Rsl24d1 (Probable ribosome biogenesis protein RLP24), Mus musculus [Q99L28]

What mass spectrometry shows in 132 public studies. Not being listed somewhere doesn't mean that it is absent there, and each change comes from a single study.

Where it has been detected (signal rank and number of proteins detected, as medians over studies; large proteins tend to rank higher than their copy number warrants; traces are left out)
pluripotent stem cells: rank 800 of 7000 (1 study)
J774A.1 cells: rank 1000 of 5900 (1 study)
IMG microglial cells: rank 1300 of 7700 (2 studies, 1100 to 1500)
BMA3.1A7 cells: rank 1100 of 5500 (1 study)
bone marrow inflammatory monocytes: rank 1500 of 6700 (1 study)
Neuro-2a cells: rank 1700 of 7200 (2 studies, 1500 to 1900)
hepatoma cells: rank 2200 of 8600 (1 study)
hematopoietic progenitor cells: rank 1900 of 6600 (1 study)
blastocyst: rank 1900 of 5200 (2 studies, 1500 to 2300)
Hepa 1-6 cells: rank 2400 of 7800 (1 study)
embryonic stem cells: rank 1900 of 4900 (18 studies, middle half 1400 to 2400)
CD8+ T cells: rank 2200 of 6600 (11 studies, middle half 1700 to 2700)
Pfa1 cells: rank 1800 of 4100 (1 study)
CGR8 cells: rank 2200 of 6000 (1 study)
retinal progenitor cells: rank 2100 of 4700 (1 study)
muscle stem cells: rank 2400 of 5900 (2 studies, 2100 to 2600)
BV-2 cells: rank 2700 of 7100 (2 studies, 2500 to 2900)
immortalized bone marrow-derived macrophages: rank 2400 of 5700 (2 studies, 1400 to 3500)
gastruloids: rank 2500 of 5000 (1 study)
pre-B cells: rank 2000 of 3100 (1 study)
activated B cells: rank 3200 of 7800 (2 studies, 2600 to 3700)
iKras PDAC cells: rank 2600 of 5100 (1 study)
T-cell blasts: rank 2400 of 4100 (1 study)
pancreas: rank 3200 of 7400 (2 studies, 2300 to 4100)
glomerulus: rank 3200 of 7400 (2 studies, 2700 to 3700)
MEF cells: rank 2700 of 5100 (1 study)
pancreatic epithelial cells: rank 2800 of 5400 (1 study)
head: rank 3000 of 5800 (1 study)
primary myoblasts: rank 3000 of 6000 (1 study)
E0771 cells: rank 3100 of 6000 (1 study)
CD4+ T cells: rank 3400 of 7200 (4 studies, 2600 to 3800)
microglia: rank 2800 of 4700 (2 studies, 1600 to 4000)
NIH-3T3 cells: rank 3100 of 5700 (3 studies, 3000 to 3400)
lineage-negative bone marrow cells: rank 2700 of 4000 (1 study)
immortalized macrophages: rank 3000 of 4900 (1 study)
RAW264.7 cells: rank 3100 of 5300 (3 studies, 1500 to 3200)
mIMCD3 cells: rank 3100 of 5400 (1 study)
pancreatic cancer cells: rank 3600 of 7100 (1 study)
intestinal epithelial cells: rank 3700 of 7300 (1 study)
embryonic fibroblasts: rank 3500 of 6500 (13 studies, middle half 2600 to 4200)
Paneth cells: rank 2900 of 4600 (1 study)
T cells: rank 3800 of 7400 (1 study)
blood progenitor cells: rank 4000 of 8300 (1 study)
Paneth cells (Mus musculus with Salmonella enterica): rank 3000 of 4600 (1 study)
neuroblastoma tumor: rank 4000 of 8200 (2 studies, 3500 to 4500)
embryo: rank 3500 of 5700 (1 study)
jejunum: rank 4000 of 7600 (2 studies, 3100 to 5000)
B16-F10 cells: rank 4000 of 7400 (1 study)
somites: rank 4000 of 7500 (1 study)
posterior presomitic mesoderm: rank 4000 of 7400 (1 study)
cytotoxic T cells: rank 3900 of 6700 (4 studies, 2800 to 4200)
cultured microglia: rank 4000 of 7000 (1 study)
anterior presomitic mesoderm: rank 4100 of 7500 (1 study)
bone marrow-derived macrophages: rank 3900 of 6400 (2 studies, 3000 to 4700)
spermatogonia: rank 4100 of 7300 (1 study)
LLC cells: rank 3600 of 5500 (1 study)
spleen: rank 4500 of 7900 (2 studies, 3800 to 5100)
Th2 cells: rank 4300 of 7200 (2 studies, 4000 to 4500)
cancer-associated fibroblasts: rank 3800 of 5500 (1 study)
liver: rank 4600 of 7500 (4 studies, 1500 to 5300)
γδT17 cells: rank 4200 of 6100 (1 study)
kidney glomerulus: rank 5400 of 8800 (1 study)
colon: rank 5600 of 9400 (2 studies, 5600 to 5700)
testis: rank 5500 of 8900 (2 studies, 4800 to 6200)
thymus: rank 5400 of 8000 (1 study)

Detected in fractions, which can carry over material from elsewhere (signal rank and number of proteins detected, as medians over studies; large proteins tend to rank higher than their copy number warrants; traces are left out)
pluripotent stem cells, chromatin: rank 370 of 5600 (1 study)
embryonic stem cells, nucleus: rank 580 of 4900 (2 studies, 470 to 690)
embryonic stem cells, chromatin: rank 660 of 4200 (3 studies, 370 to 1600)
embryonic stem cells, mitotic chromosomes: rank 730 of 3100 (1 study)

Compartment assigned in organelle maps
nucleus, non-chromatin: E14TG2a cells

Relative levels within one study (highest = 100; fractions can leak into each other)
blastocyst 100, morula 71, 8-cell embryo 46, 4-cell embryo 32, down to late 2-cell embryo 19
BV-2 cells 100, cultured microglia 42, microglia 28

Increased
LPS + IL-4 stimulation vs naive, in primary B cells from mouse lymph nodes, activated in culture: 6x (n=3)
activated vs naive, in primary B cells from mouse lymph nodes: 4.1x (n=3)
LPS and IL-4 (24 h) vs naive, in CD19+ B cells sorted from lymph nodes of adult C57BL/6 mice: 2.6x (n=3)
anti-CD40 + IL-4 (40 h) vs naive, in B cells purified from lymph nodes of adult C57BL/6 mice: 2.1x (n=3)
anti-IgM (40 h) vs naive, in B cells purified from lymph nodes of adult C57BL/6 mice: 2.3x (n=3)
anti-IgM + anti-CD40 (40 h) vs naive, in B cells purified from lymph nodes of adult C57BL/6 mice: 2.8x (n=3)
anti-IgM + anti-CD40 + IL-4 (40 h) vs naive, in B cells purified from lymph nodes of adult C57BL/6 mice: 2.2x (n=3)
anti-IgM + IL-4 (40 h) vs naive, in B cells purified from lymph nodes of adult C57BL/6 mice: 2.2x (n=3)
CD3/CD28 activation for 24 h vs non-stimulated, empty vector, in primary CD4+ T cells from mice transduced with an empty vector: 1.8x (n=4)
CD3/CD28 activation for 48 h vs non-stimulated, empty vector, in primary CD4+ T cells from mice transduced with an empty vector: 2x (n=4)
CD3/CD28 stimulation for 48 h vs not stimulated, Foxk1 knockout, in CD8+ T cells from wild-type mice: 2.8x (n=4)
wild-type C. rodentium-attached cells (6 dpi) vs uninfected, in EpCAM+ colonic epithelial cells sorted from distal colon of C57BL/6 mice: 1.9x (n=3)
CRM12 C. rodentium-attached cells (6 dpi) vs uninfected, in EpCAM+ colonic epithelial cells sorted from distal colon of C57BL/6 mice: 2.2x (n=3)
CYLD-deficient vs wild-type, day 4 of reprogramming, in mouse embryonic fibroblasts and early iPSC colonies during reprogramming with Yamanaka factors: 1.7x (n=3)
day 3 vs day 0 of reprogramming, wild-type, in mouse embryonic fibroblasts and early iPSC colonies during reprogramming with Yamanaka factors: 1.7x (n=3)
day 3 vs day 0 of reprogramming, CYLD-deficient, in mouse embryonic fibroblasts and early iPSC colonies during reprogramming with Yamanaka factors: 1.5x (n=3)
wild-type Citrobacter rodentium infection vs uninfected, in intestinal epithelial cells isolated from the colon of mice: 2.4x (n=2)
liver-specific Lonp1 knockout vs wild type, in liver of mice: 2x (n=3)
IgE and IL-33 vs untreated, in cultured primary mouse mast cells: 1.5x (n=4)
IL-4 and IL-33 vs untreated, in cultured primary mouse mast cells: 1.6x (n=4)
24 h activation with anti-CD3/CD28 vs resting, young mice, in naive CD4+ T cells purified from spleens of mice: quantified only in young activated (n=3)
IL-1β and IL-23 (psoriatic) vs IL-7 alone (homeostatic), in in vitro-expanded IL-17-producing γδ T cells from mouse lymph nodes: 1.9x (n=12)

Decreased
MYCi361 vs untreated, both activated, in primary B cells from mouse lymph nodes: 1.6x (n=3)
mTOR inhibitor (5 days) vs normal E4.5, in single pre-implantation mouse embryos: 1.8x (n=4)
C. rodentium-attached vs non-attached cells, wild-type infection at 6 dpi, in EpCAM+ colonic epithelial cells sorted from distal colon of C57BL/6 mice: 1.9x (n=3)
C. rodentium-attached vs non-attached cells, CRM12 infection at 6 dpi, in EpCAM+ colonic epithelial cells sorted from distal colon of C57BL/6 mice: 1.4x (n=3)
2i + LIF medium vs serum + LIF medium, in chromatin purified by SPACE from 46C mouse embryonic stem cells: 1.5x (n=2)
4 weeks vs 1 week of age, in kidney of C57BL/6J mice: 1.6x (n=10)
ethanol vs untreated, in Bbs4 knockout cells, in mouse kidney medullary (KM) cells: quantified only in Bbs4 KO untreated (n=3)
Neisseria OMVs (50 µg/mL, 24 h) vs PBS, in mouse macrophages in culture: 2.4x (n=3)
E15.5 vs E14, in neocortex lysate of CD-1 mice: 2x (n=3)
zygotene vs leptotene spermatocytes, in sorted male germ cells from mouse testis: 4.1x (n=3)

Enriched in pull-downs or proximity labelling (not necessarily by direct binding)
flow-sorted mitotic chromosomes vs mitotic lysate pellet, in mitotic lysate pellet of metaphase-arrested mouse E14Tg2a embryonic stem cells: 4x (n=3)
Smarca5-FLAG pull-down vs untagged wild-type control pull-down, in anti-FLAG pull-downs from nuclear lysates of mouse embryonic stem cells: quantified only in Smarca5-FLAG (n=3)
EU-labelled vs no-EU control, 2 h of NANOG degradation, in EU-RNA click-chemistry pull-downs from mouse embryonic stem cells: quantified only in EU 2 h (n=3)
EED pull-down from wild-type vs Eed knockout cells, in anti-EED pull-downs from mouse trophoblast stem cells: quantified only in wild type (n=3)
KLF5 antibody pull-down vs IgG control, in anti-KLF5 and control IgG immunoprecipitations from mouse trophoblast stem cells: 6.3x (n=3)

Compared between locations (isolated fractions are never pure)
BFP-positive vs reporter-negative cells, in FACS-sorted cells from mouse embryonic stem cell-derived gastruloids: 1.7x higher (n=3)